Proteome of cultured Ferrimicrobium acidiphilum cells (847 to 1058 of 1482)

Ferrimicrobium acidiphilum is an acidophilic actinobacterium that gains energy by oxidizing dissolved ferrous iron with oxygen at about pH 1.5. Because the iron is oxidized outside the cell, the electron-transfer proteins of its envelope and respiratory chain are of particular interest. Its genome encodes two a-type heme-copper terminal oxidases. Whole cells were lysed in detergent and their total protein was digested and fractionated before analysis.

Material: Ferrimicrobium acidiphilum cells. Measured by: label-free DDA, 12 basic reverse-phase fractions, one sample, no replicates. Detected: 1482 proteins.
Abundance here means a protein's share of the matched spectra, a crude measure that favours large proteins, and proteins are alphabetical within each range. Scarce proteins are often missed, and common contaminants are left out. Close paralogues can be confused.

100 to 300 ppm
{"gene": "accD51", "protein id": "A0A0D8FYL5", "protein name": "Putative propionyl-CoA carboxylase beta chain 5"}
{"gene": "argJ", "protein id": "A0A0D8FSV9", "protein name": "Arginine biosynthesis bifunctional protein ArgJ"}
{"gene": "aroA1", "protein id": "A0A0D8FSU7", "protein name": "3-phosphoshikimate 1-carboxyvinyltransferase"}
{"gene": "arsA2", "protein id": "A0A0D8FV08", "protein name": "Arsenical pump-driving ATPase"}
{"gene": "artM", "protein id": "A0A0D8FQ33", "protein name": "Arginine transport ATP-binding protein ArtM"}
{"gene": "asrB", "protein id": "A0A0D8FXQ2", "protein name": "Anaerobic sulfite reductase subunit B"}
{"gene": "bcp1", "protein id": "A0A0D8FXG0", "protein name": "thioredoxin-dependent peroxiredoxin"}
{"gene": "bcp2", "protein id": "A0A0D8FSH8", "protein name": "thioredoxin-dependent peroxiredoxin"}
{"gene": "benC", "protein id": "A0A0D8FU78", "protein name": "Benzoate 1,2-dioxygenase electron transfer component"}
{"gene": "betI1", "protein id": "A0A0D8FWT8", "protein name": "HTH-type transcriptional regulator BetI"}
{"gene": "birA", "protein id": "A0A0D8FXV8", "protein name": "biotin--[biotin carboxyl-carrier protein] ligase"}
{"gene": "bluB", "protein id": "A0A0D8FWG3", "protein name": "5,6-dimethylbenzimidazole synthase"}
{"gene": "boxC", "protein id": "A0A0D8FXP5", "protein name": "Benzoyl-CoA-dihydrodiol lyase"}
{"gene": "carA", "protein id": "A0A0D8FTA4", "protein name": "Carbamoyl phosphate synthase small chain"}
{"gene": "ccmF", "protein id": "A0A0D8FSX0", "protein name": "Cytochrome c-type biogenesis protein CcmF"}
{"gene": "cdsA", "protein id": "A0A0D8FVX6", "protein name": "Phosphatidate cytidylyltransferase"}
{"gene": "cmpR1", "protein id": "A0A0D8FX75", "protein name": "HTH-type transcriptional activator CmpR"}
{"gene": "cobM", "protein id": "A0A0D8FXM2", "protein name": "Precorrin-4 C(11)-methyltransferase"}
{"gene": "csd2", "protein id": "A0A0D8FWW1", "protein name": "Putative cysteine desulfurase"}
{"gene": "cutL3", "protein id": "A0A0D8FVU5", "protein name": "Carbon monoxide dehydrogenase large chain"}
{"gene": "cwlA", "protein id": "A0A0D8FU26", "protein name": "N-acetylmuramoyl-L-alanine amidase CwlA"}
{"gene": "cysA1", "protein id": "A0A0D8FWU0", "protein name": "Sulfate/thiosulfate import ATP-binding protein CysA"}
{"gene": "czcD", "protein id": "A0A0D8FXK2", "protein name": "Cobalt-zinc-cadmium resistance protein CzcD"}
{"gene": "dcd", "protein id": "A0A0D8FW78", "protein name": "dCTP deaminase, dUMP-forming"}
{"gene": "dhaL", "protein id": "A0A0D8FQG5", "protein name": "PTS-dependent dihydroxyacetone kinase, ADP-binding subunit DhaL"}
{"gene": "dnaB", "protein id": "A0A0D8FY36", "protein name": "Replicative DNA helicase"}
{"gene": "dnaJ2", "protein id": "A0A0D8FSR9", "protein name": "Chaperone protein DnaJ"}
{"gene": "doeB", "protein id": "A0A0D8FQJ0", "protein name": "N-alpha-acetyl-L-2,4-diaminobutyric acid deacetylase"}
{"gene": "dppA", "protein id": "A0A0D8FT29", "protein name": "D-aminopeptidase"}
{"gene": "epsE2", "protein id": "A0A0D8FY87", "protein name": "Putative glycosyltransferase EpsE"}
{"gene": "epsJ", "protein id": "A0A0D8FWB5", "protein name": "Putative glycosyltransferase EpsJ"}
{"gene": "era", "protein id": "A0A0D8FRS9", "protein name": "GTPase Era"}
{"gene": "erpA", "protein id": "A0A0D8FXF2", "protein name": "Iron-sulfur cluster insertion protein ErpA"}
{"gene": "fabG5", "protein id": "A0A0D8FTR4", "protein name": "3-oxoacyl-[acyl-carrier-protein] reductase FabG"}
{"gene": "fbiB", "protein id": "A0A0D8FYH7", "protein name": "Coenzyme F420:L-glutamate ligase"}
{"gene": "FEAC_00450", "protein id": "A0A0D8FXV6", "protein name": "YecA family protein"}
{"gene": "FEAC_00590", "protein id": "A0A0D8FYG7", "protein name": "Rod shape-determining protein MreD"}
{"gene": "FEAC_00760", "protein id": "A0A0D8FYH3", "protein name": "AFG1-like ATPase"}
{"gene": "FEAC_00820", "protein id": "A0A0D8FXZ3", "protein name": "Glycogen synthase"}
{"gene": "FEAC_01130", "protein id": "A0A0D8FY85", "protein name": "HhH-GPD superfamily base excision DNA repair protein"}
{"gene": "FEAC_01200", "protein id": "A0A0D8FXY3", "protein name": "Carboxymuconolactone decarboxylase family protein"}
{"gene": "FEAC_01500", "protein id": "A0A0D8FY14", "protein name": "ChbG/HpnK family deacetylase"}
{"gene": "FEAC_01730", "protein id": "A0A0D8FYD0", "protein name": "WYL domain-containing protein"}
{"gene": "FEAC_02130", "protein id": "A0A0D8FXH7", "protein name": "DsrE/DsrF-like family protein"}
{"gene": "FEAC_02330", "protein id": "A0A0D8FXJ5", "protein name": "Uncharacterized protein"}
{"gene": "FEAC_03050", "protein id": "A0A0D8FXE0", "protein name": "Putative metallo-hydrolase"}
{"gene": "FEAC_03290", "protein id": "A0A0D8FYW0", "protein name": "DUF58 domain-containing protein"}
{"gene": "FEAC_03660", "protein id": "A0A0D8FXJ7", "protein name": "Peptidase family S51"}
{"gene": "FEAC_04310", "protein id": "A0A0D8FYQ6", "protein name": "Nucleotide-binding protein FEAC_04310"}
{"gene": "FEAC_04950", "protein id": "A0A0D8FYR8", "protein name": "Uncharacterized protein"}
{"gene": "FEAC_06070", "protein id": "A0A0D8FWZ2", "protein name": "Uncharacterized protein"}
{"gene": "FEAC_06230", "protein id": "A0A0D8FW54", "protein name": "Uncharacterized protein"}
{"gene": "FEAC_06660", "protein id": "A0A0D8FYN0", "protein name": "Uncharacterized protein"}
{"gene": "FEAC_06900", "protein id": "A0A0D8FWR4", "protein name": "Uncharacterized protein"}
{"gene": "FEAC_07250", "protein id": "A0A0D8FWE7", "protein name": "PAC2 family protein"}
{"gene": "FEAC_07280", "protein id": "A0A0D8FWE3", "protein name": "DL-methionine transporter ATP-binding subunit"}
{"gene": "FEAC_07690", "protein id": "A0A0D8FVN7", "protein name": "Uncharacterized protein"}
{"gene": "FEAC_07910", "protein id": "A0A0D8FYF6", "protein name": "DSBA-like thioredoxin domain protein"}
{"gene": "FEAC_08000", "protein id": "A0A0D8FW91", "protein name": "ACR"}
{"gene": "FEAC_08070", "protein id": "A0A0D8FVQ9", "protein name": "DAK2 domain protein"}
{"gene": "FEAC_08220", "protein id": "A0A0D8FVR9", "protein name": "Polyketide cyclase / dehydrase and lipid transport"}
{"gene": "FEAC_08730", "protein id": "A0A0D8FWT2", "protein name": "Uncharacterized protein"}
{"gene": "FEAC_08760", "protein id": "A0A0D8FYJ2", "protein name": "Acyl-coenzyme A thioesterase THEM4"}
{"gene": "FEAC_09210", "protein id": "A0A0D8FWB9", "protein name": "Amidohydrolase"}
{"gene": "FEAC_09400", "protein id": "A0A0D8FVC2", "protein name": "Methyltransferase domain-containing protein"}
{"gene": "FEAC_10560", "protein id": "A0A0D8FVH5", "protein name": "RNA polymerase-associated protein RapA"}
{"gene": "FEAC_10600", "protein id": "A0A0D8FV24", "protein name": "Mycothiol-dependent maleylpyruvate isomerase metal-binding domain-containing protein"}
{"gene": "FEAC_11290", "protein id": "A0A0D8FVQ1", "protein name": "Sodium/hydrogen exchanger family protein"}
{"gene": "FEAC_11710", "protein id": "A0A0D8FUU3", "protein name": "DUF5666 domain-containing protein"}
{"gene": "FEAC_11860", "protein id": "A0A0D8FUV4", "protein name": "Major facilitator superfamily protein"}
{"gene": "FEAC_11870", "protein id": "A0A0D8FVB2", "protein name": "DUF962 domain-containing protein"}
{"gene": "FEAC_12250", "protein id": "A0A0D8FUX7", "protein name": "dITP/XTP pyrophosphatase"}
{"gene": "FEAC_12670", "protein id": "A0A0D8FUI2", "protein name": "Low-affinity putrescine importer PlaP"}
{"gene": "FEAC_12760", "protein id": "A0A0D8FV14", "protein name": "Iron-sulfur cluster carrier protein"}
{"gene": "FEAC_12810", "protein id": "A0A0D8FV17", "protein name": "Uncharacterized protein"}
{"gene": "FEAC_12900", "protein id": "A0A0D8FUL7", "protein name": "Haloacid dehalogenase-like hydrolase"}
{"gene": "FEAC_13020", "protein id": "A0A0D8FV39", "protein name": "Hydrolase"}
{"gene": "FEAC_13390", "protein id": "A0A0D8FX41", "protein name": "L,D-transpeptidase catalytic domain"}
{"gene": "FEAC_13640", "protein id": "A0A0D8FX69", "protein name": "Putative enoyl-CoA hydratase 1"}
{"gene": "FEAC_13840", "protein id": "A0A0D8FX86", "protein name": "DSBA-like thioredoxin domain protein"}
{"gene": "FEAC_13930", "protein id": "A0A0D8FUV5", "protein name": "HicB-like antitoxin of toxin-antitoxin system domain-containing protein"}
{"gene": "FEAC_14230", "protein id": "A0A0D8FWZ5", "protein name": "EcoKI restriction-modification system protein HsdS"}
{"gene": "FEAC_14670", "protein id": "A0A0D8FV59", "protein name": "Putative pyridoxine/pyridoxamine 5'-phosphate oxidase"}
{"gene": "FEAC_14700", "protein id": "A0A0D8FX30", "protein name": "Short chain dehydrogenase"}
{"gene": "FEAC_16260", "protein id": "A0A0D8FUB3", "protein name": "DoxX"}
{"gene": "FEAC_16920", "protein id": "A0A0D8FWH5", "protein name": "Uncharacterized protein"}
{"gene": "FEAC_18290", "protein id": "A0A0D8FW37", "protein name": "DinB superfamily protein"}
{"gene": "FEAC_18720", "protein id": "A0A0D8FSY4", "protein name": "MarR family protein"}
{"gene": "FEAC_18830", "protein id": "A0A0D8FTW9", "protein name": "DUF2510 domain-containing protein"}
{"gene": "FEAC_18880", "protein id": "A0A0D8FTX2", "protein name": "VWFA domain-containing protein"}
{"gene": "FEAC_19340", "protein id": "A0A0D8FTR5", "protein name": "DUF1844 domain-containing protein"}
{"gene": "FEAC_20500", "protein id": "A0A0D8FSC9", "protein name": "Uncharacterized protein"}
{"gene": "FEAC_21070", "protein id": "A0A0D8FS77", "protein name": "Type I phosphodiesterase / nucleotide pyrophosphatase"}
{"gene": "FEAC_21430", "protein id": "A0A0D8FV75", "protein name": "Glycerol-3-phosphate responsive antiterminator"}
{"gene": "FEAC_21730", "protein id": "A0A0D8FUZ8", "protein name": "DsrE/DsrF-like family protein"}
{"gene": "FEAC_22180", "protein id": "A0A0D8FSU3", "protein name": "Uncharacterized protein"}
{"gene": "FEAC_22300", "protein id": "A0A0D8FSD0", "protein name": "Putative FAD-linked oxidoreductase"}
{"gene": "FEAC_22310", "protein id": "A0A0D8FUV2", "protein name": "Putative FAD-linked oxidoreductase"}
{"gene": "FEAC_22620", "protein id": "A0A0D8FRS3", "protein name": "Isoprenyl transferase"}
{"gene": "FEAC_23620", "protein id": "A0A0D8FRH6", "protein name": "Prephenate dehydrogenase"}
{"gene": "FEAC_23860", "protein id": "A0A0D8FSH7", "protein name": "Phthiodiolone/phenolphthiodiolone dimycocerosates ketoreductase"}
{"gene": "FEAC_24820", "protein id": "A0A0D8FS67", "protein name": "Competence protein A"}
{"gene": "FEAC_25670", "protein id": "A0A0D8FR45", "protein name": "Type I restriction enzyme EcoKI subunit R"}
{"gene": "FEAC_26460", "protein id": "A0A0D8FQS3", "protein name": "Succinate dehydrogenase cytochrome b556 large membrane subunit"}
{"gene": "FEAC_27370", "protein id": "A0A0D8FQI9", "protein name": "Epimerase family protein"}
{"gene": "FEAC_27450", "protein id": "A0A0D8FQE4", "protein name": "Pvc16 N-terminal domain-containing protein"}
{"gene": "FEAC_27480", "protein id": "A0A0D8FQG2", "protein name": "alpha-amylase"}
{"gene": "FEAC_27600", "protein id": "A0A0D8FQF9", "protein name": "Phage-like baseplate assembly protein"}
{"gene": "FEAC_27820", "protein id": "A0A0D8FQD6", "protein name": "ANTAR domain protein"}
{"gene": "FEAC_28320", "protein id": "A0A0D8FT45", "protein name": "MarR family protein"}
{"gene": "FEAC_28350", "protein id": "A0A0D8FQ51", "protein name": "Uncharacterized protein"}
{"gene": "FEAC_28390", "protein id": "A0A0D8FR37", "protein name": "Lipoprotein"}
{"gene": "FEAC_28530", "protein id": "A0A0D8FQJ5", "protein name": "DUF885 domain-containing protein"}
{"gene": "FEAC_28870", "protein id": "A0A0D8FR04", "protein name": "Leucine/isoleucine/valine transporter permease subunit"}
{"gene": "FEAC_29840", "protein id": "A0A0D8FSS4", "protein name": "Uncharacterized protein"}
{"gene": "FEAC_30360", "protein id": "A0A0D8FQK9", "protein name": "Uncharacterized protein"}
{"gene": "fhs", "protein id": "A0A0D8FUQ0", "protein name": "Formate--tetrahydrofolate ligase"}
{"gene": "folD", "protein id": "A0A0D8FVW3", "protein name": "Bifunctional protein FolD"}
{"gene": "folP1", "protein id": "A0A0D8FXI3", "protein name": "Dihydropteroate synthase"}
{"gene": "ftsX", "protein id": "A0A0D8FXU2", "protein name": "Cell division protein FtsX"}
{"gene": "gabD1", "protein id": "A0A0D8FW00", "protein name": "Succinate-semialdehyde dehydrogenase"}
{"gene": "gabR", "protein id": "A0A0D8FXC1", "protein name": "HTH-type transcriptional regulatory protein GabR"}
{"gene": "galT", "protein id": "A0A0D8FXY7", "protein name": "Galactose-1-phosphate uridylyltransferase"}
{"gene": "gatC", "protein id": "A0A0D8FX02", "protein name": "Aspartyl/glutamyl-tRNA(Asn/Gln) amidotransferase subunit C"}
{"gene": "glnA3", "protein id": "A0A0D8FSF7", "protein name": "Glutamine synthetase"}
{"gene": "gloB3", "protein id": "A0A0D8FSA8", "protein name": "Hydroxyacylglutathione hydrolase"}
{"gene": "glpC1", "protein id": "A0A0D8FV79", "protein name": "Anaerobic glycerol-3-phosphate dehydrogenase subunit C"}
{"gene": "glpC4", "protein id": "A0A0D8FRY6", "protein name": "Glycolate oxidase iron-sulfur subunit"}
{"gene": "glpQ1", "protein id": "A0A0D8FX08", "protein name": "Putative glycerophosphoryl diester phosphodiesterase 1"}
{"gene": "gltC1", "protein id": "A0A0D8FUU1", "protein name": "HTH-type transcriptional regulator GltC"}
{"gene": "hflC", "protein id": "A0A0D8FW60", "protein name": "Modulator of FtsH protease HflC"}
{"gene": "hisB", "protein id": "A0A0D8FRP1", "protein name": "Imidazoleglycerol-phosphate dehydratase"}
{"gene": "hisH", "protein id": "A0A0D8FUL6", "protein name": "Imidazole glycerol phosphate synthase subunit HisH"}
{"gene": "hom", "protein id": "A0A0D8FWB7", "protein name": "Homoserine dehydrogenase"}
{"gene": "hrdB", "protein id": "A0A0D8FVI3", "protein name": "RNA polymerase sigma factor"}
{"gene": "hycE", "protein id": "A0A0D8FQX4", "protein name": "Formate hydrogenlyase subunit 5"}
{"gene": "iphP1", "protein id": "A0A0D8FT30", "protein name": "Tyrosine-protein phosphatase"}
{"gene": "ispDF", "protein id": "A0A0D8FUN2", "protein name": "2-C-methyl-D-erythritol 2,4-cyclodiphosphate synthase"}
{"gene": "kdpB1", "protein id": "A0A0D8FTC7", "protein name": "Potassium-transporting ATPase ATP-binding subunit"}
{"gene": "lcfB3", "protein id": "A0A0D8FRZ1", "protein name": "Long-chain-fatty-acid--CoA ligase"}
{"gene": "leuC", "protein id": "A0A0D8FWY7", "protein name": "3-isopropylmalate dehydratase large subunit"}
{"gene": "lexA", "protein id": "A0A0D8FVT6", "protein name": "LexA repressor"}
{"gene": "ltaA", "protein id": "A0A0D8FWA9", "protein name": "L-allo-threonine aldolase"}
{"gene": "lysA", "protein id": "A0A0D8FWR6", "protein name": "Diaminopimelate decarboxylase"}
{"gene": "macA", "protein id": "A0A0D8FQC7", "protein name": "Macrolide export protein MacA"}
{"gene": "madA", "protein id": "A0A0D8FTA8", "protein name": "Acetyl-S-ACP:malonate ACP transferase"}
{"gene": "madC", "protein id": "A0A0D8FTA5", "protein name": "Malonyl-S-ACP:biotin-protein carboxyltransferase MADC"}
{"gene": "mazF9", "protein id": "A0A0D8FWG6", "protein name": "mRNA interferase"}
{"gene": "mcbR3", "protein id": "A0A0D8FU66", "protein name": "HTH-type transcriptional regulator McbR"}
{"gene": "mcpA", "protein id": "A0A0D8FWC1", "protein name": "Methyl-accepting chemotaxis protein McpA"}
{"gene": "mdlB1", "protein id": "A0A0D8FUZ0", "protein name": "(S)-mandelate dehydrogenase"}
{"gene": "metB", "protein id": "A0A0D8FVL0", "protein name": "Cystathionine gamma-synthase"}
{"gene": "metF", "protein id": "A0A0D8FTE4", "protein name": "Methylenetetrahydrofolate reductase"}
{"gene": "mshA1", "protein id": "A0A0D8FY57", "protein name": "D-inositol-3-phosphate glycosyltransferase"}
{"gene": "mshD2", "protein id": "A0A0D8FXB1", "protein name": "Mycothiol acetyltransferase"}
{"gene": "mshD3", "protein id": "A0A0D8FUG1", "protein name": "Mycothiol synthase"}
{"gene": "murB", "protein id": "A0A0D8FWK6", "protein name": "UDP-N-acetylenolpyruvoylglucosamine reductase"}
{"gene": "murC2", "protein id": "A0A0D8FTN4", "protein name": "UDP-N-acetylmuramate--L-alanine ligase"}
{"gene": "murD", "protein id": "A0A0D8FU34", "protein name": "UDP-N-acetylmuramoylalanine--D-glutamate ligase"}
{"gene": "murE1", "protein id": "A0A0D8FYN7", "protein name": "UDP-N-acetylmuramyl-tripeptide synthetase"}
{"gene": "murG", "protein id": "A0A0D8FUK8", "protein name": "UDP-N-acetylglucosamine--N-acetylmuramyl-(Pentapeptide) pyrophosphoryl-undecaprenol N-acetylglucosamine transferase"}
{"gene": "nasF", "protein id": "A0A0D8FYQ2", "protein name": "uroporphyrinogen-III C-methyltransferase"}
{"gene": "oppF1", "protein id": "A0A0D8FR66", "protein name": "Oligopeptide transport ATP-binding protein OppF"}
{"gene": "otsB", "protein id": "A0A0D8FWF6", "protein name": "Trehalose 6-phosphate phosphatase"}
{"gene": "paaE", "protein id": "A0A0D8FXB6", "protein name": "1,2-phenylacetyl-CoA epoxidase, subunit E"}
{"gene": "pcaR", "protein id": "A0A0D8FTL4", "protein name": "Pca regulon regulatory protein"}
{"gene": "pchA", "protein id": "A0A0D8FUA3", "protein name": "Salicylate biosynthesis isochorismate synthase"}
{"gene": "pcp2", "protein id": "A0A0D8FUU4", "protein name": "Pseudomonalisin"}
{"gene": "pduF", "protein id": "A0A0D8FQ22", "protein name": "Propanediol diffusion facilitator"}
{"gene": "pgl", "protein id": "A0A0D8FY26", "protein name": "6-phosphogluconolactonase"}
{"gene": "pimB1", "protein id": "A0A0D8FXN8", "protein name": "GDP-mannose-dependent alpha-(1-6)-phosphatidylinositol monomannoside mannosyltransferase"}
{"gene": "plaP1", "protein id": "A0A0D8FVG0", "protein name": "Low-affinity putrescine importer PlaP"}
{"gene": "plsC2", "protein id": "A0A0D8FSB2", "protein name": "1-acyl-sn-glycerol-3-phosphate acyltransferase"}
{"gene": "pncB1", "protein id": "A0A0D8FYM0", "protein name": "Nicotinate phosphoribosyltransferase"}
{"gene": "pomA", "protein id": "A0A0D8FWF5", "protein name": "Chemotaxis protein PomA"}
{"gene": "proC", "protein id": "A0A0D8FWI9", "protein name": "Pyrroline-5-carboxylate reductase"}
{"gene": "purQ", "protein id": "A0A0D8FYA0", "protein name": "Phosphoribosylformylglycinamidine synthase subunit PurQ"}
{"gene": "puuP4", "protein id": "A0A0D8FRC7", "protein name": "Putrescine importer PuuP"}
{"gene": "pyrB", "protein id": "A0A0D8FSD5", "protein name": "Aspartate carbamoyltransferase"}
{"gene": "pyrDB", "protein id": "A0A0D8FTT5", "protein name": "Dihydroorotate dehydrogenase"}
{"gene": "pyrE", "protein id": "A0A0D8FVG3", "protein name": "Orotate phosphoribosyltransferase"}
{"gene": "qacA3", "protein id": "A0A0D8FUK7", "protein name": "Antiseptic resistance protein"}
{"gene": "rarA", "protein id": "A0A0D8FQA4", "protein name": "Replication-associated recombination protein A"}
{"gene": "rdmC", "protein id": "A0A0D8FR50", "protein name": "Aclacinomycin methylesterase RdmC"}
{"gene": "rebM", "protein id": "A0A0D8FR46", "protein name": "Demethylrebeccamycin-D-glucose O-methyltransferase"}
{"gene": "relA", "protein id": "A0A0D8FXI1", "protein name": "Bifunctional (P)ppGpp synthase/hydrolase RelA"}
{"gene": "ribF", "protein id": "A0A0D8FWS2", "protein name": "Riboflavin biosynthesis protein"}
{"gene": "rlmB", "protein id": "A0A0D8FVL4", "protein name": "23S rRNA (Guanosine-2'-O-)-methyltransferase RlmB"}
{"gene": "rpsO", "protein id": "A0A0D8FVU7", "protein name": "Small ribosomal subunit protein uS15"}
{"gene": "rpsP", "protein id": "A0A0D8FWM9", "protein name": "Small ribosomal subunit protein bS16"}
{"gene": "rpsR", "protein id": "A0A0D8FV83", "protein name": "Small ribosomal subunit protein bS18"}
{"gene": "rsmI", "protein id": "A0A0D8FXF7", "protein name": "Ribosomal RNA small subunit methyltransferase I"}
{"gene": "rutD2", "protein id": "A0A0D8FU53", "protein name": "Putative aminoacrylate hydrolase RutD"}
{"gene": "ruvA", "protein id": "A0A0D8FYU9", "protein name": "Holliday junction branch migration complex subunit RuvA"}
{"gene": "scpA2", "protein id": "A0A0D8FXC8", "protein name": "Methylmalonyl-CoA mutase"}
{"gene": "srrA", "protein id": "A0A0D8FUJ0", "protein name": "Transcriptional regulatory protein SrrA"}
{"gene": "sseA", "protein id": "A0A0D8FQA2", "protein name": "3-mercaptopyruvate sulfurtransferase"}
{"gene": "ssuB", "protein id": "A0A0D8FTK3", "protein name": "Aliphatic sulfonates import ATP-binding protein SsuB"}
{"gene": "sufU", "protein id": "A0A0D8FY45", "protein name": "Zinc-dependent sulfurtransferase SufU"}
{"gene": "suhB3", "protein id": "A0A0D8FS16", "protein name": "Inositol-1-monophosphatase"}
{"gene": "tcrA", "protein id": "A0A0D8FYZ5", "protein name": "Transcriptional regulatory protein TcrA"}
{"gene": "tesB", "protein id": "A0A0D8FYP1", "protein name": "Acyl-CoA thioesterase 2"}
{"gene": "tmk", "protein id": "A0A0D8FV34", "protein name": "Thymidylate kinase"}
{"gene": "truA", "protein id": "A0A0D8FX01", "protein name": "tRNA pseudouridine synthase A"}
{"gene": "truB", "protein id": "A0A0D8FVW6", "protein name": "tRNA pseudouridine synthase B"}
{"gene": "udk", "protein id": "A0A0D8FWK5", "protein name": "Uridine kinase"}
{"gene": "xerC2", "protein id": "A0A0D8FWF4", "protein name": "Tyrosine recombinase XerC"}
{"gene": "yfiN", "protein id": "A0A0D8FU95", "protein name": "Putative diguanylate cyclase YfiN"}
{"gene": "yheS", "protein id": "A0A0D8FYT7", "protein name": "Putative ABC transporter ATP-binding protein YheS"}
{"gene": "ypdF", "protein id": "A0A0D8FS76", "protein name": "Aminopeptidase YpdF"}
{"gene": "yvoA", "protein id": "A0A0D8FV31", "protein name": "HTH-type transcriptional repressor YvoA"}
{"gene": "yvqK", "protein id": "A0A0D8FY76", "protein name": "Corrinoid adenosyltransferase"}